**Transcriptional regulator RtcR (rtcR) in Pseudomonas aeruginosa**

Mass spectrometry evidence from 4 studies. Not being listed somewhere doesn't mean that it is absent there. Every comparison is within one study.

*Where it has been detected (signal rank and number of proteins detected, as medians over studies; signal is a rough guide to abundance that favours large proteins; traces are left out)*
cultured cells (Pseudomonas aeruginosa with Pseudomonas phage WCHPA-P1)	#1800 of 3400 (1 study)
cultured cells	#2200 of 3600 (2 studies, 1800 to 2600)

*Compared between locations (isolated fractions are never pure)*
Pseudomonas aeruginosa UCBPP-PA14 cells grown in minimal medium; polyphosphate granule-enriched pellet vs whole cell lysate: quantified only in Granule pellet (n=2)